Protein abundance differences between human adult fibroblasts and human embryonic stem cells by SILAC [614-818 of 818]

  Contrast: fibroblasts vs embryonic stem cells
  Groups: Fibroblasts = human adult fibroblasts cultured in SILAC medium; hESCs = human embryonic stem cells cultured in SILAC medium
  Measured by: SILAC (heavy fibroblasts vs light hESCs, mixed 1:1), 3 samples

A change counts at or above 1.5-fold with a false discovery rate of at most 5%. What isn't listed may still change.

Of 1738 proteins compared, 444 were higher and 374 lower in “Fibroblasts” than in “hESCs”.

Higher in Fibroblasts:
gene	name	fold change	replicates agreeing
CDK5RAP3	CDK5 regulatory subunit-associated protein 3	2-fold	2/2
TICAM2/TMED7	TIR domain-containing adapter molecule 2	2-fold	3/3
TMED9	Transmembrane emp24 domain-containing protein 9	2-fold	3/3
STX7	Syntaxin-7	2-fold	2/2
AP2A2	AP-2 complex subunit alpha-2	2-fold	3/3
HADHA	Trifunctional enzyme subunit alpha, mitochondrial	2-fold	3/3
MYL12A/MYL12B	Myosin regulatory light chain 12A	2-fold	3/3
TMED10	Transmembrane emp24 domain-containing protein 10	2-fold	3/3
ROCK2	Rho-associated protein kinase 2	2-fold	2/2
FAF2	FAS-associated factor 2	2-fold	3/3
RPS4Y1	Small ribosomal subunit protein eS4, Y isoform 1	2-fold	3/3
RAB1B	Ras-related protein Rab-1B	1.9-fold	3/3
ACAT1	Acetyl-CoA acetyltransferase, mitochondrial	1.9-fold	3/3
LAMTOR1	Ragulator complex protein LAMTOR1	1.9-fold	2/2
PALM2AKAP2	PALM2-AKAP2 fusion protein	1.9-fold	3/3
LIMA1	LIM domain and actin-binding protein 1	1.9-fold	3/3
H1-2	Histone H1.2	1.9-fold	3/3
UGGT1	UDP-glucose:glycoprotein glucosyltransferase 1	1.9-fold	3/3
PDIA3	Protein disulfide-isomerase A3	1.9-fold	3/3
RPN2	Dolichyl-diphosphooligosaccharide--protein glycosyltransferase subunit 2	1.9-fold	3/3
LRPAP1	Alpha-2-macroglobulin receptor-associated protein	1.9-fold	2/2
GNAI2	Guanine nucleotide-binding protein G(i) subunit alpha-2	1.9-fold	3/3
GOLGA2	Golgin subfamily A member 2	1.9-fold	2/2
SEC62	Translocation protein SEC62	1.9-fold	2/2
VPS35	Vacuolar protein sorting-associated protein 35	1.9-fold	3/3
FLOT1	Flotillin-1	1.9-fold	3/3
BAG2	BAG family molecular chaperone regulator 2	1.9-fold	3/3
GGH	Gamma-glutamyl hydrolase	1.9-fold	2/2
HIBADH	3-hydroxyisobutyrate dehydrogenase, mitochondrial	1.9-fold	3/3
DDOST	Dolichyl-diphosphooligosaccharide--protein glycosyltransferase 48 kDa subunit	1.9-fold	3/3
SPCS2	Signal peptidase complex subunit 2	1.9-fold	3/3
MYL1/MYL3	Myosin light chain 1/3, skeletal muscle isoform	1.9-fold	3/3
SCAMP1	Secretory carrier-associated membrane protein 1	1.9-fold	3/3
OSTC	Oligosaccharyltransferase complex subunit OSTC	1.9-fold	3/3
NAPA	Alpha-soluble NSF attachment protein	1.9-fold	3/3
ALG2	Alpha-1,3/1,6-mannosyltransferase ALG2	1.9-fold	3/3
VAPA	Vesicle-associated membrane protein-associated protein A	1.9-fold	3/3
GPD2	Glycerol-3-phosphate dehydrogenase, mitochondrial	1.9-fold	3/3
GALNT2	Polypeptide N-acetylgalactosaminyltransferase 2	1.8-fold	3/3
MME	Neprilysin	1.8-fold	2/2
DLST	Dihydrolipoyllysine-residue succinyltransferase component of 2-oxoglutarate dehydrogenase complex, mitochondrial	1.8-fold	3/3
RAC1/RAC3	Ras-related C3 botulinum toxin substrate 1	1.8-fold	3/3
KIF5B	Kinesin-1 heavy chain	1.8-fold	3/3
IARS2	Isoleucine--tRNA ligase, mitochondrial	1.8-fold	2/2
STAT1	Signal transducer and activator of transcription 1-alpha/beta	1.8-fold	3/3
FAM98A	Protein FAM98A	1.8-fold	3/3
CALM3/CALM2/CALM1	Calmodulin-3	1.8-fold	3/3
GOLGA5	Golgin subfamily A member 5	1.8-fold	2/2
TPM4	Tropomyosin alpha-4 chain	1.8-fold	3/3
TMED2	Transmembrane emp24 domain-containing protein 2	1.8-fold	3/3
PIGK	GPI-anchor transamidase	1.8-fold	2/2
ERP44	Endoplasmic reticulum resident protein 44	1.8-fold	3/3
DCTN2	Dynactin subunit 2	1.8-fold	3/3
SEPTIN7	Septin-7	1.8-fold	3/3
SQSTM1	Sequestosome-1	1.8-fold	3/3
HSPA5	Endoplasmic reticulum chaperone BiP	1.8-fold	3/3
ACSL4	Long-chain-fatty-acid--CoA ligase 4	1.8-fold	3/3
TOR1AIP1	Torsin-1A-interacting protein 1	1.8-fold	3/3
PLBD2	Putative phospholipase B-like 2	1.8-fold	3/3
EMC7	Endoplasmic reticulum membrane protein complex subunit 7	1.8-fold	3/3
SPAG9	C-Jun-amino-terminal kinase-interacting protein 4	1.8-fold	3/3
UTRN	Utrophin	1.8-fold	3/3
SPCS1	Signal peptidase complex subunit 1	1.8-fold	3/3
HSDL2	Hydroxysteroid dehydrogenase-like protein 2	1.8-fold	3/3
ACOT9	Acyl-coenzyme A thioesterase 9, mitochondrial	1.8-fold	3/3
CAPZA1	F-actin-capping protein subunit alpha-1	1.8-fold	3/3
REEP5	Receptor expression-enhancing protein 5	1.7-fold	3/3
CLPTM1	Putative lipid scramblase CLPTM1	1.7-fold	3/3
MPDU1	Mannose-P-dolichol utilization defect 1 protein	1.7-fold	3/3
PRDX4	Peroxiredoxin-4	1.7-fold	3/3
ATP6V1B2	V-type proton ATPase subunit B, brain isoform	1.7-fold	3/3
MTCH2	Mitochondrial carrier homolog 2	1.7-fold	3/3
CERS2	Ceramide synthase 2	1.7-fold	2/2
SEPTIN2	Septin-2	1.7-fold	3/3
EEF1D	Elongation factor 1-delta	1.7-fold	3/3
SDHA	Succinate dehydrogenase [ubiquinone] flavoprotein subunit, mitochondrial	1.7-fold	3/3
ACBD3	Golgi resident protein GCP60	1.7-fold	3/3
ITGA2	Integrin alpha-2	1.7-fold	3/3
HMOX2	Heme oxygenase 2	1.7-fold	3/3
COPG1	Coatomer subunit gamma-1	1.7-fold	3/3
TM9SF4	Transmembrane 9 superfamily member 4	1.7-fold	3/3
PTMS	Parathymosin	1.7-fold	3/3
MYL6	Myosin light polypeptide 6	1.7-fold	3/3
HDGF	Hepatoma-derived growth factor	1.7-fold	3/3
VKORC1L1	Vitamin K epoxide reductase complex subunit 1-like protein 1	1.7-fold	3/3
HIP1	Huntingtin-interacting protein 1	1.7-fold	2/2
NRBP1	Nuclear receptor-binding protein	1.7-fold	3/3
ESYT1	Extended synaptotagmin-1	1.7-fold	3/3
SSR1	Translocon-associated protein subunit alpha	1.7-fold	3/3
RECQL	ATP-dependent DNA helicase Q1	1.6-fold	3/3
SELENOF	Selenoprotein F	1.6-fold	2/2
PIGS	GPI-anchor transamidase component PIGS	1.6-fold	3/3
GANAB	Neutral alpha-glucosidase AB	1.6-fold	3/3
MTA2	Metastasis-associated protein MTA2	1.6-fold	2/2
CDC42	Cell division control protein 42 homolog	1.6-fold	3/3
CSRP1	Cysteine and glycine-rich protein 1	1.6-fold	3/3
CANX	Calnexin	1.6-fold	3/3
ARPC5	Actin-related protein 2/3 complex subunit 5	1.6-fold	3/3
EMC1	ER membrane protein complex subunit 1	1.6-fold	3/3
KDELR1	ER lumen protein-retaining receptor 1	1.6-fold	3/3
SND1	Staphylococcal nuclease domain-containing protein 1	1.6-fold	3/3
TM9SF3	Transmembrane 9 superfamily member 3	1.6-fold	3/3
DYNC1LI2	Cytoplasmic dynein 1 light intermediate chain 2	1.6-fold	2/2
ATP13A1	Endoplasmic reticulum transmembrane helix translocase	1.6-fold	3/3
HSPA13	Heat shock 70 kDa protein 13	1.6-fold	2/2
RAB10	Ras-related protein Rab-10	1.6-fold	3/3
NOMO2/NOMO3	BOS complex subunit NOMO2	1.6-fold	3/3
LAMC1	Laminin subunit gamma-1	1.6-fold	3/3
NAGK	N-acetyl-D-glucosamine kinase	1.6-fold	3/3
TAGLN2	Transgelin-2	1.6-fold	3/3
TECR	Very-long-chain enoyl-CoA reductase	1.6-fold	3/3
SEPTIN9	Septin-9	1.6-fold	3/3
RMDN1	Regulator of microtubule dynamics protein 1	1.6-fold	3/3
H3BN98	40S ribosomal protein S15a	1.6-fold	3/3
PPP1R12A	Protein phosphatase 1 regulatory subunit 12A	1.6-fold	3/3
UFL1	E3 UFM1-protein ligase 1	1.6-fold	3/3
SPCS3	Signal peptidase complex subunit 3	1.6-fold	3/3
OXCT1	Succinyl-CoA:3-ketoacid coenzyme A transferase 1, mitochondrial	1.6-fold	3/3
PGRMC1	Membrane-associated progesterone receptor component 1	1.6-fold	3/3
THY1	Thy-1 membrane glycoprotein	1.6-fold	3/3
SEC24C	Protein transport protein Sec24C	1.6-fold	3/3
HSPA1B/HSPA1A	Heat shock 70 kDa protein 1B	1.6-fold	3/3
ACTBL2	Beta-actin-like protein 2	1.6-fold	2/2
PRKCSH	Glucosidase 2 subunit beta	1.6-fold	3/3
CTSD	Cathepsin D	1.6-fold	3/3
BASP1	Brain acid soluble protein 1	1.6-fold	3/3
SCYL1	N-terminal kinase-like protein	1.5-fold	3/3
PTPN1	Tyrosine-protein phosphatase non-receptor type 1	1.5-fold	3/3
CAPZB	F-actin-capping protein subunit beta	1.5-fold	3/3
TMEM165	Putative divalent cation/proton antiporter TMEM165	1.5-fold	3/3
ANO6	Anoctamin-6	1.5-fold	3/3
TPM1	Tropomyosin alpha-1 chain	1.5-fold	3/3
GPX1	Glutathione peroxidase 1	1.5-fold	3/3
FIS1	Mitochondrial fission 1 protein	1.5-fold	3/3
DKFZp666P073	Uncharacterized protein DKFZp666P073	1.5-fold	2/2
SPTLC1	Serine palmitoyltransferase 1	1.5-fold	3/3
ABHD10	Palmitoyl-protein thioesterase ABHD10, mitochondrial	1.5-fold	2/2

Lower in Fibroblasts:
gene	description	fold change	replicates agreeing
WDR3	WD repeat-containing protein 3	1.7-fold	3/3
PPM1G	Protein phosphatase 1G	1.7-fold	3/3
ADD1	Alpha-adducin	1.6-fold	3/3
GNL3	Guanine nucleotide-binding protein-like 3	1.6-fold	3/3
PRMT5	Protein arginine N-methyltransferase 5	1.6-fold	3/3
GPI	Glucose-6-phosphate isomerase	1.6-fold	3/3
DIAPH1	Protein diaphanous homolog 1	1.6-fold	2/2
CMAS	N-acylneuraminate cytidylyltransferase	1.6-fold	3/3
WDR75	WD repeat-containing protein 75	1.6-fold	2/2
PCMT1	Protein-L-isoaspartate(D-aspartate) O-methyltransferase	1.6-fold	2/2
GTF2I	General transcription factor II-I	1.6-fold	3/3
WDR43	WD repeat-containing protein 43	1.6-fold	3/3
WDR33	pre-mRNA 3' end processing protein WDR33	1.6-fold	2/2
TUBA1B	Tubulin alpha-1B chain	1.6-fold	3/3
ABCE1	ATP-binding cassette sub-family E member 1	1.6-fold	3/3
MTHFD1	C-1-tetrahydrofolate synthase, cytoplasmic	1.6-fold	3/3
PTCD3	Small ribosomal subunit protein mS39	1.6-fold	3/3
HNRNPA1	Heterogeneous nuclear ribonucleoprotein A1	1.6-fold	3/3
SSB	Lupus La protein	1.6-fold	3/3
SUPT16H	FACT complex subunit SPT16	1.6-fold	3/3
MRPL28	Large ribosomal subunit protein bL28m	1.6-fold	2/2
NARS1	Asparagine--tRNA ligase, cytoplasmic	1.6-fold	3/3
FBL	rRNA 2'-O-methyltransferase fibrillarin	1.6-fold	3/3
CNPY2	Protein canopy homolog 2	1.6-fold	2/2
STAT3	Signal transducer and activator of transcription 3	1.6-fold	3/3
NUP205	Nuclear pore complex protein Nup205	1.6-fold	3/3
BTF3	Transcription factor BTF3	1.6-fold	3/3
MCM4	DNA replication licensing factor MCM4	1.6-fold	3/3
HSD17B4	Peroxisomal multifunctional enzyme type 2	1.6-fold	3/3
CYCS	Cytochrome c	1.6-fold	3/3
ALDOA	Fructose-bisphosphate aldolase A	1.6-fold	3/3
USP5	Ubiquitin carboxyl-terminal hydrolase 5	1.6-fold	3/3
RPL7L1	Ribosomal protein uL30-like	1.6-fold	3/3
EMG1	Ribosomal RNA small subunit methyltransferase NEP1	1.6-fold	3/3
TOMM40	Mitochondrial import receptor subunit TOM40 homolog	1.6-fold	3/3
YWHAE	14-3-3 protein epsilon	1.6-fold	3/3
CBX3	Chromobox protein homolog 3	1.6-fold	3/3
TEX10	Testis-expressed protein 10	1.6-fold	3/3
UBA6	Ubiquitin-like modifier-activating enzyme 6	1.6-fold	3/3
HK1	Hexokinase-1	1.6-fold	3/3
PBRM1	Protein polybromo-1	1.6-fold	2/2
PGK1	Phosphoglycerate kinase 1	1.6-fold	3/3
FTSJ3	pre-rRNA 2'-O-ribose RNA methyltransferase FTSJ3	1.6-fold	3/3
PSPC1	Paraspeckle component 1	1.6-fold	3/3
IARS1	Isoleucine--tRNA ligase, cytoplasmic	1.5-fold	3/3
IFITM1		1.5-fold	3/3
DDX5	Probable ATP-dependent RNA helicase DDX5	1.5-fold	3/3
TNPO3	Transportin-3	1.5-fold	2/2
MRPL15	Large ribosomal subunit protein uL15m	1.5-fold	3/3
EIF4A1	Eukaryotic initiation factor 4A-I	1.5-fold	3/3
GSPT1/GSPT2	Eukaryotic peptide chain release factor GTP-binding subunit ERF3A	1.5-fold	3/3
SEPTIN10	Septin-10	1.5-fold	3/3
TUBB4B	Tubulin beta-4B chain	1.5-fold	3/3
PCBP1	Poly(rC)-binding protein 1	1.5-fold	3/3
MAPRE1	Microtubule-associated protein RP/EB family member 1	1.5-fold	3/3
PRDX2	Peroxiredoxin-2	1.5-fold	3/3
RAB5A	Ras-related protein Rab-5A	1.5-fold	3/3
NUP153	Nuclear pore complex protein Nup153	1.5-fold	3/3
SMPD4	Sphingomyelin phosphodiesterase 4	1.5-fold	3/3
SSRP1	FACT complex subunit SSRP1	1.5-fold	3/3
BRIX1	Ribosome biogenesis protein BRX1 homolog	1.5-fold	3/3
TUBA1A	Tubulin alpha-1A chain	1.5-fold	3/3
RANBP2	E3 SUMO-protein ligase RanBP2	1.5-fold	3/3
MIX23	Protein MIX23	1.5-fold	3/3
UTP4	U3 small nucleolar RNA-associated protein 4 homolog	1.5-fold	2/2
CSNK2A1/CSNK2A3	Casein kinase II subunit alpha	1.5-fold	3/3
SUPT5H	Transcription elongation factor SPT5	1.5-fold	2/2
TSFM	Elongation factor Ts, mitochondrial	1.5-fold	3/3